**Major urinary protein 18 (Mup18), Mus musculus**

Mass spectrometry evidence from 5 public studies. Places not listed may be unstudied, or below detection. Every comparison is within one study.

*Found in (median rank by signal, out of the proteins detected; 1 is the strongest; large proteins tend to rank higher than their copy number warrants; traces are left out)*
bronchoalveolar lavage fluid	no. 130 of 1900 (2 studies)

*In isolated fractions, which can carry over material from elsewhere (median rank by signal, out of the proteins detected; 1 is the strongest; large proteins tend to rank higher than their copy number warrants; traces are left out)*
liver, membranes	no. 650 of 2400 (1 study)

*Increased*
kidney of mice with hepatocyte-specific Uox deletion and control mice; liver-specific Uox knockout vs control: 6.2× (n=6)

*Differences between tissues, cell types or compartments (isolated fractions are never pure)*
Mus musculus T-cell blasts; TIS vs parental cell lysate: quantified only in CD4 TIS (n=3)
Mus musculus T-cell blasts; exosomes vs parental cell lysate: quantified only in CD4 exosomes (n=3)
Mus musculus T-cell blasts; TIS vs parental cell lysate: quantified only in CD8 TIS (n=3)